asl1 – Alkali-sensitive linkage protein 1 in Schizosaccharomyces pombe [Q09788]

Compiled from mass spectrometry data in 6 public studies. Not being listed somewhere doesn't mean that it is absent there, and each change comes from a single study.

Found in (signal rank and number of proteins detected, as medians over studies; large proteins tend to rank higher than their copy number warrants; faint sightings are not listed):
- cultured cells; rank 730 of 1800 (4 studies, 580 to 1600)

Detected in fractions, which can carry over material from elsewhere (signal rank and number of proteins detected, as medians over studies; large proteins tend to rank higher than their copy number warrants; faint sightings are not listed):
- cultured cells, culture medium; rank 12 of 2800 (1 study)

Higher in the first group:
- culture medium of Schizosaccharomyces pombe cells grown in defined synthetic medium for 12 h; phosphate starvation for 12 h vs phosphate-replete medium: 1.7x (n=3)

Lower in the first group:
- Schizosaccharomyces pombe whole-cell lysates; phosphate-free medium for 24 h vs before starvation: 1.5x